# Canis lupus DCXR – Dicarbonyl and L-xylulose reductase

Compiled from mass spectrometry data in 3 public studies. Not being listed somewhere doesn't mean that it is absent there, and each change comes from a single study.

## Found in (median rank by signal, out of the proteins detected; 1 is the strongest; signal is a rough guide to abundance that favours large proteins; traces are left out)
- mammary tumor; no. 200 of 2000 (1 study)
- MDCK cells (Canis lupus familiaris with Influenza A virus); no. 380 of 1300 (1 study)
- SI-6 cells (Canis lupus familiaris with Influenza A virus); no. 420 of 1300 (1 study)
- endothelial colony-forming cells; no. 2800 of 7200 (1 study)